# 5564769 GrpE protein homolog in Aedes aegypti

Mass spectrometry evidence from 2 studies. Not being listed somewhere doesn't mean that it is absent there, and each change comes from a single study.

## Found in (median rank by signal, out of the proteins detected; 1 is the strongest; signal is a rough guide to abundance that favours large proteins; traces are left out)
- Aag-2 cells: no. 680 of 1400 (1 study)
- testis (Aedes aegypti with Wolbachia pipientis): no. 1000 of 2400 (1 study)

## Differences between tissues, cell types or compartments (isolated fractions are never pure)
- Aedes aegypti; early embryo vs testis: quantified only in testis (n=3)